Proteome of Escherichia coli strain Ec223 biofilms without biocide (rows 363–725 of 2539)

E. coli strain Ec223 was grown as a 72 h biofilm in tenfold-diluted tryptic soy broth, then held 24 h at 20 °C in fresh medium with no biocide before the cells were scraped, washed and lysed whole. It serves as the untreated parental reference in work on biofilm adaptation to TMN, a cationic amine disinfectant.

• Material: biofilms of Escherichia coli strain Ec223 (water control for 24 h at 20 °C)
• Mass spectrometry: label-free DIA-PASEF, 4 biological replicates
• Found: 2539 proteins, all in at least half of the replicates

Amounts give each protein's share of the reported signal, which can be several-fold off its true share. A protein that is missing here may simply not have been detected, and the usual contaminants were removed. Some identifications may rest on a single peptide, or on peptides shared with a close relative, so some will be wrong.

rank	symbol	protein	amount (%)
363	leuS	Leucine--tRNA ligase	0.066
364	pgm	Phosphoglucomutase	0.066
365	pheT	Phenylalanine--tRNA ligase beta subunit	0.066
366	putA	Bifunctional protein PutA	0.066
367	grcA	Autonomous glycyl radical cofactor	0.065
368	ycaO	Ribosomal protein S12 methylthiotransferase accessory factor YcaO	0.065
369	ycfP	UPF0227 protein YcfP	0.065
370	nuoC	NADH-quinone oxidoreductase subunit C/D	0.065
371	pepN	Aminopeptidase N	0.065
372	gyrB	DNA gyrase subunit B	0.065
373	fabA	3-hydroxydecanoyl-[acyl-carrier-protein] dehydratase	0.064
374	gltX	Glutamate--tRNA ligase	0.064
375	bamD	Outer membrane protein assembly factor BamD	0.064
376	grpE	Protein GrpE	0.063
377	gyrA	DNA gyrase subunit A	0.063
378	hemL	Glutamate-1-semialdehyde 2,1-aminomutase	0.063
379	ggt	Glutathione hydrolase proenzyme	0.063
380	bamA	Outer membrane protein assembly factor BamA	0.063
381	fadR	Fatty acid metabolism regulator protein	0.063
382	yiiM	Protein YiiM	0.063
383	rsmC	Ribosomal RNA small subunit methyltransferase C	0.062
384	tcyJ	L-cystine-binding protein TcyJ	0.062
385	manY	PTS system mannose-specific EIIC component	0.062
386	nrdB	Ribonucleoside-diphosphate reductase 1 subunit beta	0.062
387	dolP	Outer membrane lipoprotein DolP	0.062
388	yeaD	Putative glucose-6-phosphate 1-epimerase	0.062
389	pyrI	Aspartate carbamoyltransferase regulatory chain	0.062
390	rdgC	Recombination-associated protein RdgC	0.062
391	acuI	Probable acrylyl-CoA reductase AcuI	0.061
392	iscS	Cysteine desulfurase IscS	0.061
393	fic	Probable protein adenylyltransferase Fic	0.061
394	zwf	Glucose-6-phosphate 1-dehydrogenase	0.061
395	btuE	Thioredoxin/glutathione peroxidase BtuE	0.061
396	phoP	Transcriptional regulatory protein PhoP	0.061
397	pdxI	Pyridoxine 4-dehydrogenase	0.061
398	nrdA	Ribonucleoside-diphosphate reductase 1 subunit alpha	0.061
399	glyS	Glycine--tRNA ligase beta subunit	0.061
400	accD	Acetyl-coenzyme A carboxylase carboxyl transferase subunit beta	0.06
401	efeO	Iron uptake system component EfeO	0.06
402	ptsH	Phosphocarrier protein HPr	0.059
403	asd	Aspartate-semialdehyde dehydrogenase	0.059
404	rplT	Large ribosomal subunit protein bL20	0.059
405	hflK	Modulator of FtsH protease HflK	0.059
406	glpK	Glycerol kinase	0.059
407	folA	Dihydrofolate reductase	0.059
408	dapD	2,3,4,5-tetrahydropyridine-2,6-dicarboxylate N-succinyltransferase	0.059
409	topA	DNA topoisomerase 1	0.059
410	ribB	3,4-dihydroxy-2-butanone 4-phosphate synthase	0.059
411	lsrG	(4S)-4-hydroxy-5-phosphonooxypentane-2,3-dione isomerase	0.059
412	lepA	Elongation factor 4	0.058
413	ahr	Aldehyde reductase Ahr	0.058
414	cysQ	3'(2'),5'-bisphosphate nucleotidase CysQ	0.058
415	glcB	Malate synthase G	0.058
416	hisS	Histidine--tRNA ligase	0.058
417	lolA	Outer-membrane lipoprotein carrier protein	0.058
418	malE	Maltose/maltodextrin-binding periplasmic protein	0.058
419	mscL	Large-conductance mechanosensitive channel	0.058
420	nuoH	NADH-quinone oxidoreductase subunit H	0.057
421	yceF	7-methyl-GTP pyrophosphatase	0.056
422	sdaA	L-serine dehydratase 1	0.056
423	yjcH	Inner membrane protein YjcH	0.056
424	ppiD	Periplasmic chaperone PpiD	0.056
425	dacA	D-alanyl-D-alanine carboxypeptidase DacA	0.056
426	ypfH	Esterase YpfH	0.055
427	zapG	Z-ring associated protein G	0.055
428	frdA	Fumarate reductase flavoprotein subunit	0.055
429	valS	Valine--tRNA ligase	0.055
430	map	Methionine aminopeptidase	0.054
431	rhlB	ATP-dependent RNA helicase RhlB	0.054
432	rhlE	ATP-dependent RNA helicase RhlE	0.054
433	nagB	Glucosamine-6-phosphate deaminase	0.054
434	purE	N5-carboxyaminoimidazole ribonucleotide mutase	0.053
435	proQ	RNA chaperone ProQ	0.053
436	yhbW	Luciferase-like monooxygenase	0.053
437	folD	Bifunctional protein FolD	0.053
438	slyD	FKBP-type peptidyl-prolyl cis-trans isomerase SlyD	0.053
439	glpD	Aerobic glycerol-3-phosphate dehydrogenase	0.052
440	ppc	Phosphoenolpyruvate carboxylase	0.052
441	glnH	Glutamine-binding periplasmic protein	0.052
442	dhaL	PEP-dependent dihydroxyacetone kinase, ADP-binding subunit DhaL	0.052
443	gcvT	Aminomethyltransferase	0.052
444	hinT	Purine nucleoside phosphoramidase	0.052
445	glaH	Glutarate 2-hydroxylase	0.052
446	pheS	Phenylalanine--tRNA ligase alpha subunit	0.052
447	greA	Transcription elongation factor GreA	0.051
448	moaB	Molybdenum cofactor biosynthesis protein B	0.051
449	aspS	Aspartate--tRNA ligase	0.051
450	hldE	Bifunctional protein HldE	0.051
451	metG	Methionine--tRNA ligase	0.051
452	yjgR	Uncharacterized protein YjgR	0.051
453	katG	Catalase-peroxidase	0.05
454	serC	Phosphoserine aminotransferase	0.05
455	ldhA	D-lactate dehydrogenase	0.05
456	cysS	Cysteine--tRNA ligase	0.05
457	aceB	Malate synthase A	0.05
458	metH	Methionine synthase	0.049
459	kdsB	3-deoxy-manno-octulosonate cytidylyltransferase	0.049
460	nagE	PTS system N-acetylglucosamine-specific EIICBA component	0.049
461	gcd	Quinoprotein glucose dehydrogenase	0.049
462	gldA	Glycerol dehydrogenase	0.049
463	yceD	Large ribosomal RNA subunit accumulation protein YceD	0.049
464	hemX	Protein HemX	0.049
465	pflA	Pyruvate formate-lyase 1-activating enzyme	0.049
466	asnB	Asparagine synthetase B [glutamine-hydrolyzing]	0.049
467	menB	1,4-dihydroxy-2-naphthoyl-CoA synthase	0.049
468	pyrC	Dihydroorotase	0.048
469	pmbA	Metalloprotease PmbA	0.048
470	psd	Phosphatidylserine decarboxylase proenzyme	0.048
471	yicC	Endoribonuclease YicC	0.048
472	pyrF	Orotidine 5'-phosphate decarboxylase	0.048
473	secD	Protein translocase subunit SecD	0.048
474	rimP	Ribosome maturation factor RimP	0.048
475	erfK	Probable L,D-transpeptidase ErfK/SrfK	0.048
476	yoaC	Uncharacterized protein YoaC	0.048
477	maeB	NADP-dependent malic enzyme	0.047
478	prc	Tail-specific protease	0.047
479	gabD	Succinate-semialdehyde dehydrogenase [NADP(+)] GabD	0.047
480	rsfS	Ribosomal silencing factor RsfS	0.047
481	yggX	Probable Fe(2+)-trafficking protein	0.047
482	nuoI	NADH-quinone oxidoreductase subunit I	0.047
483	glnQ	Glutamine transport ATP-binding protein GlnQ	0.046
484	yhdW	Putative amino-acid ABC transporter-binding protein YhdW	0.046
485	uxaB	Altronate oxidoreductase	0.046
486	ppiC	Peptidyl-prolyl cis-trans isomerase C	0.046
487	bcsB	Cyclic di-GMP-binding protein	0.046
488	malP	Maltodextrin phosphorylase	0.045
489	fbp	Fructose-1,6-bisphosphatase class 1	0.045
490	prfB	Peptide chain release factor RF2	0.045
491	metQ	D-methionine-binding lipoprotein MetQ	0.045
492	yqjK	Uncharacterized protein YqjK	0.045
493	apt	Adenine phosphoribosyltransferase	0.045
494	guaC	GMP reductase	0.045
495	yecD	Isochorismatase family protein YecD	0.045
496	ileS	Isoleucine--tRNA ligase	0.044
497	clpA	ATP-dependent Clp protease ATP-binding subunit ClpA	0.044
498	mtlD	Mannitol-1-phosphate 5-dehydrogenase	0.044
499	rnr	Ribonuclease R	0.044
500	yebV	Uncharacterized protein YebV	0.044
501	yciN	Protein YciN	0.044
502	pspA	Phage shock protein A	0.044
503	yqjG	Glutathionyl-hydroquinone reductase YqjG	0.044
504	murA	UDP-N-acetylglucosamine 1-carboxyvinyltransferase	0.043
505	iscU	Iron-sulfur cluster assembly scaffold protein IscU	0.043
506	glgA	Glycogen synthase	0.043
507	poxB	Pyruvate dehydrogenase [ubiquinone]	0.043
508	dmsA	Dimethyl sulfoxide reductase DmsA	0.043
509	rluB	Ribosomal large subunit pseudouridine synthase B	0.042
510	rfbD	dTDP-4-dehydrorhamnose reductase	0.042
511	yjdM	Protein YjdM	0.042
512	gstA	Glutathione S-transferase GstA	0.042
513	tyrS	Tyrosine--tRNA ligase	0.041
514	manA	Mannose-6-phosphate isomerase	0.041
515	pntA	NAD(P) transhydrogenase subunit alpha	0.041
516	trxB	Thioredoxin reductase	0.041
517	speA	Biosynthetic arginine decarboxylase	0.041
518	astB	N-succinylarginine dihydrolase	0.041
519	cycA	D-serine/D-alanine/glycine transporter	0.041
520	secF	Protein translocase subunit SecF	0.04
521	psiF	Phosphate starvation-inducible protein PsiF	0.04
522	yeeZ	Protein YeeZ	0.04
523	purR	HTH-type transcriptional repressor PurR	0.04
524	yggN	Uncharacterized protein YggN	0.04
525	maeA	NAD-dependent malic enzyme	0.04
526	accA	Acetyl-coenzyme A carboxylase carboxyl transferase subunit alpha	0.04
527	mog	Molybdopterin adenylyltransferase	0.04
528	yfcG	Disulfide-bond oxidoreductase YfcG	0.04
529	rob	Right origin-binding protein	0.04
530	ybiT	Probable ATP-binding protein YbiT	0.039
531	yjdI	Uncharacterized protein YjdI	0.039
532	tdcF	Putative reactive intermediate deaminase TdcF	0.039
533	pstS	Phosphate-binding protein PstS	0.039
534	yjgH	RutC family protein YjgH	0.039
535	rlmG	Ribosomal RNA large subunit methyltransferase G	0.039
536	gmhB	D-glycero-beta-D-manno-heptose-1,7-bisphosphate 7-phosphatase	0.039
537	xthA	Exodeoxyribonuclease III	0.039
538	cyoB	Cytochrome bo(3) ubiquinol oxidase subunit 1	0.038
539	ugpB	sn-glycerol-3-phosphate-binding periplasmic protein UgpB	0.038
540	rlmN	Dual-specificity RNA methyltransferase RlmN	0.038
541	pdxB	Erythronate-4-phosphate dehydrogenase	0.038
542	cysP	Thiosulfate-binding protein	0.038
543	rodZ	Cytoskeleton protein RodZ	0.038
544	ompW	Outer membrane protein W	0.038
545	roxA	Ribosomal protein uL16 3-hydroxylase	0.038
546	tldD	Metalloprotease TldD	0.038
547	hemB	Delta-aminolevulinic acid dehydratase	0.038
548	polA	DNA polymerase I	0.038
549	glmU	Bifunctional protein GlmU	0.038
550	agaR	Putative aga operon transcriptional repressor	0.038
551	ycgB	Uncharacterized protein YcgB	0.038
552	fabG	3-oxoacyl-[acyl-carrier-protein] reductase FabG	0.037
553	obgE	GTPase ObgE/CgtA	0.037
554	ybeL	Uncharacterized protein YbeL	0.037
555	acnA	Aconitate hydratase A	0.037
556	yibN	Uncharacterized protein YibN	0.037
557	ddlB	D-alanine--D-alanine ligase B	0.037
558	yghU	Disulfide-bond oxidoreductase YghU	0.037
559	mlaD	Intermembrane phospholipid transport system binding protein MlaD	0.037
560	fumB	Fumarate hydratase class I, anaerobic	0.037
561	fre	NAD(P)H-flavin reductase	0.036
562	gltL	Glutamate/aspartate import ATP-binding protein GltL	0.036
563	cpxR	Transcriptional regulatory protein CpxR	0.036
564	prfC	Peptide chain release factor RF3	0.036
565	ybiB	Uncharacterized protein YbiB	0.036
566	rnb	Exoribonuclease 2	0.036
567	ynjE	Thiosulfate sulfurtransferase YnjE	0.036
568	purK	N5-carboxyaminoimidazole ribonucleotide synthase	0.036
569	sufC	Probable ATP-dependent transporter SufC	0.036
570	hyaA	Hydrogenase-1 small chain	0.036
571	hslV	ATP-dependent protease subunit HslV	0.036
572	glgC	Glucose-1-phosphate adenylyltransferase	0.035
573	lamB	Maltoporin	0.035
574	pepE	Peptidase E	0.035
575	ndh	Type II NADH:quinone oxidoreductase	0.035
576	nadE	NH(3)-dependent NAD(+) synthetase	0.035
577	rcnB	Nickel/cobalt homeostasis protein RcnB	0.035
578	aroE	Shikimate dehydrogenase (NADP(+))	0.035
579	dadX	Alanine racemase, catabolic	0.035
580	yfcH	Epimerase family protein YfcH	0.035
581	slyA	Transcriptional regulator SlyA	0.035
582	sspB	Stringent starvation protein B	0.035
583	aroF	Phospho-2-dehydro-3-deoxyheptonate aldolase, Tyr-sensitive	0.034
584	nuoF	NADH-quinone oxidoreductase subunit F	0.034
585	aroB	3-dehydroquinate synthase	0.034
586	ydbK	Probable pyruvate-flavodoxin oxidoreductase	0.034
587	astE	Succinylglutamate desuccinylase	0.034
588	rsuA	Ribosomal small subunit pseudouridine synthase A	0.034
589	hslO	33 kDa chaperonin	0.033
590	csgA	Major curlin subunit	0.033
591	dnaJ	Chaperone protein DnaJ	0.033
592	pal	Peptidoglycan-associated lipoprotein	0.033
593	pyrH	Uridylate kinase	0.033
594	gmk	Guanylate kinase	0.033
595	ribC	Riboflavin synthase	0.033
596	kdgR	HTH-type transcriptional regulator KdgR	0.033
597	mrp	Iron-sulfur cluster carrier protein	0.033
598	tolC	Outer membrane protein TolC	0.033
599	fadD	Long-chain-fatty-acid--CoA ligase	0.033
600	pntB	NAD(P) transhydrogenase subunit beta	0.033
601	nuoA	NADH-quinone oxidoreductase subunit A	0.033
602	secA	Protein translocase subunit SecA	0.032
603	ybeD	UPF0250 protein YbeD	0.032
604	chaB	Putative cation transport regulator ChaB	0.032
605	sodC	Superoxide dismutase [Cu-Zn]	0.032
606	dcyD	D-cysteine desulfhydrase	0.032
607	ddlA	D-alanine--D-alanine ligase A	0.032
608	glgP	Glycogen phosphorylase	0.032
609	trpB	Tryptophan synthase beta chain	0.032
610	artI	Putative ABC transporter arginine-binding protein 2	0.032
611	ybeZ	PhoH-like protein	0.032
612	yaiA	Uncharacterized protein YaiA	0.032
613	queD	6-carboxy-5,6,7,8-tetrahydropterin synthase	0.032
614	engB	Probable GTP-binding protein EngB	0.032
615	cysH	Phosphoadenosine 5'-phosphosulfate reductase	0.032
616	nagD	Ribonucleotide monophosphatase NagD	0.031
617	ubiE	Ubiquinone/menaquinone biosynthesis C-methyltransferase UbiE	0.031
618	slyB	Outer membrane lipoprotein SlyB	0.031
619	nemA	N-ethylmaleimide reductase	0.031
620	ydcH	Uncharacterized protein YdcH	0.031
621	can	Carbonic anhydrase 2	0.031
622	folP	Dihydropteroate synthase	0.031
623	yeaH	UPF0229 protein YeaH	0.031
624	rsd	Regulator of sigma D	0.031
625	cysI	Sulfite reductase [NADPH] hemoprotein beta-component	0.031
626	dapB	4-hydroxy-tetrahydrodipicolinate reductase	0.031
627	hupB	DNA-binding protein HU-beta	0.03
628	argD	Acetylornithine/succinyldiaminopimelate aminotransferase	0.03
629	mnmA	tRNA-specific 2-thiouridylase MnmA	0.03
630	ycaR	UPF0434 protein YcaR	0.03
631	rfbB	dTDP-glucose 4,6-dehydratase 1	0.03
632	ygiC	Putative acid--amine ligase YgiC	0.03
633	yiaV	Inner membrane protein YiaV	0.03
634	glyQ	Glycine--tRNA ligase alpha subunit	0.03
635	ffh	Signal recognition particle protein	0.03
636	cbpA	Curved DNA-binding protein	0.03
637	gnsB	Protein GnsB	0.03
638	yihX	Alpha-D-glucose 1-phosphate phosphatase YihX	0.03
639	argS	Arginine--tRNA ligase	0.03
640	uvrA	UvrABC system protein A	0.03
641	hyaB	Hydrogenase-1 large chain	0.029
642	nuoB	NADH-quinone oxidoreductase subunit B	0.029
643	gor	Glutathione reductase	0.029
644	add	Adenosine deaminase	0.029
645	rimM	Ribosome maturation factor RimM	0.029
646	yajG	Uncharacterized lipoprotein YajG	0.029
647	rfbA	Glucose-1-phosphate thymidylyltransferase 1	0.029
648	fnr	Fumarate and nitrate reduction regulatory protein	0.029
649	infA	Translation initiation factor IF-1	0.028
650	ftnA	Bacterial non-heme ferritin	0.028
651	yhhX	Uncharacterized oxidoreductase YhhX	0.028
652	lolB	Outer-membrane lipoprotein LolB	0.028
653	fabZ	3-hydroxyacyl-[acyl-carrier-protein] dehydratase FabZ	0.028
654	yjaG	Uncharacterized protein YjaG	0.028
655	secY	Protein translocase subunit SecY	0.028
656	ymdB	O-acetyl-ADP-ribose deacetylase	0.028
657	seqA	Negative modulator of initiation of replication	0.028
658	fmt	Methionyl-tRNA formyltransferase	0.028
659	ydiZ	Uncharacterized protein YdiZ	0.028
660	hemY	Protein HemY	0.028
661	gloB	Hydroxyacylglutathione hydrolase GloB	0.028
662	minE	Cell division topological specificity factor	0.027
663	nrdR	Transcriptional repressor NrdR	0.027
664	yghA	Uncharacterized oxidoreductase YghA	0.027
665	nupC	Nucleoside permease NupC	0.027
666	yiiS	UPF0381 protein YiiS	0.027
667	rlmB	23S rRNA (guanosine-2'-O-)-methyltransferase RlmB	0.027
668	ispF	2-C-methyl-D-erythritol 2,4-cyclodiphosphate synthase	0.027
669	glmM	Phosphoglucosamine mutase	0.027
670	erpA	Iron-sulfur cluster insertion protein ErpA	0.027
671	mtnN	5'-methylthioadenosine/S-adenosylhomocysteine nucleosidase	0.027
672	ygiM	Uncharacterized protein YgiM	0.027
673	yceM	Putative oxidoreductase YceM	0.027
674	ygfZ	tRNA-modifying protein YgfZ	0.027
675	dcp	Dipeptidyl carboxypeptidase	0.027
676	argG	Argininosuccinate synthase	0.027
677	ushA	Protein UshA	0.027
678	tgt	Queuine tRNA-ribosyltransferase	0.027
679	tyrB	Aromatic-amino-acid aminotransferase	0.027
680	speB	Agmatinase	0.027
681	rsmA	Ribosomal RNA small subunit methyltransferase A	0.027
682	trmJ	tRNA (cytidine/uridine-2'-O-)-methyltransferase TrmJ	0.026
683	yggL	Uncharacterized protein YggL	0.026
684	pepT	Peptidase T	0.026
685	cmk	Cytidylate kinase	0.026
686	coaD	Phosphopantetheine adenylyltransferase	0.026
687	yfhM	Alpha-2-macroglobulin	0.026
688	tolR	Tol-Pal system protein TolR	0.026
689	queF	NADPH-dependent 7-cyano-7-deazaguanine reductase	0.026
690	yqfB	N(4)-acetylcytidine amidohydrolase	0.026
691	ilvH	Acetolactate synthase isozyme 3 small subunit	0.026
692	ispH	4-hydroxy-3-methylbut-2-enyl diphosphate reductase	0.026
693	dsbC	Thiol:disulfide interchange protein DsbC	0.026
694	tesB	Acyl-CoA thioesterase 2	0.026
695	elbB	Glyoxalase ElbB	0.026
696	dbpA	ATP-dependent RNA helicase DbpA	0.026
697	nagZ	Beta-hexosaminidase	0.026
698	yfbU	UPF0304 protein YfbU	0.025
699	aroC	Chorismate synthase	0.025
700	tas	Protein tas	0.025
701	ygiF	Inorganic triphosphatase	0.025
702	lptD	LPS-assembly protein LptD	0.025
703	otsA	Trehalose-6-phosphate synthase	0.025
704	pyrE	Orotate phosphoribosyltransferase	0.025
705	yhjG	AsmA family protein YhjG	0.025
706	fumD	Fumarase D	0.025
707	acrB	Multidrug efflux pump subunit AcrB	0.025
708	atpH	ATP synthase subunit delta	0.025
709	prpD	2-methylcitrate dehydratase	0.025
710	tam	Trans-aconitate 2-methyltransferase	0.025
711	tolQ	Tol-Pal system protein TolQ	0.025
712	pitA	Low-affinity inorganic phosphate transporter PitA	0.025
713	def	Peptide deformylase	0.025
714	lipA	Lipoyl synthase	0.025
715	rlpA	Endolytic peptidoglycan transglycosylase RlpA	0.025
716	gcvP	Glycine dehydrogenase (decarboxylating)	0.025
717	gloC	Hydroxyacylglutathione hydrolase GloC	0.024
718	mdoG	Glucans biosynthesis protein G	0.024
719	fadE	Acyl-coenzyme A dehydrogenase	0.024
720	ansB	L-asparaginase 2	0.024
721	selD	Selenide, water dikinase	0.024
722	cysB	HTH-type transcriptional regulator CysB	0.024
723	truB	tRNA pseudouridine synthase B	0.024
724	yhbS	Uncharacterized N-acetyltransferase YhbS	0.024
725	treA	Periplasmic trehalase	0.024